# Pyridoxal 5'-phosphate synthase (PNPO) in Gallus gallus [A0A1D5PD08]

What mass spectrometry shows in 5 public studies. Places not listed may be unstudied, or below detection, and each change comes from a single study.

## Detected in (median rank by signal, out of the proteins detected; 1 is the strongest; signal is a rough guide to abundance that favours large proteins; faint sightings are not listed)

• liver — rank 1600 of 3300 (2 studies, 720 to 2500)
• DT40 cells — rank 2900 of 6100 (1 study)
• brain — rank 3300 of 6300 (1 study)

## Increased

• day 15 vs day 1 of chondrogenic culture [chondrogenic micromass cultures from chicken embryonic limb bud chondroprogenitor cells]: 1.9x (n=3)
• day 6 vs day 1 of chondrogenic culture [chondrogenic micromass cultures from chicken embryonic limb bud chondroprogenitor cells]: 2.3x (n=3)